Mon1b (Vacuolar fusion protein MON1 homolog), Rattus norvegicus [A0A8I6G3S1]

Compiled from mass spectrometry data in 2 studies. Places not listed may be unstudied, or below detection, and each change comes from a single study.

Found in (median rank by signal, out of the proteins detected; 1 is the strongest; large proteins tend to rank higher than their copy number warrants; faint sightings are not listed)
- INS-1E cells — rank 4300 of 10000 (1 study)
- cultured neuronal cells — rank 4100 of 6300 (1 study)

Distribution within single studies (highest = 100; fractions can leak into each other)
- fractions of INS-1E cells: cytoplasm 100, membranes 76, whole 63, nucleus 34

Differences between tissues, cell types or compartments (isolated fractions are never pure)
- Rattus norvegicus INS-1E cells | nucleus vs total lysate | 1.9× lower (n=3)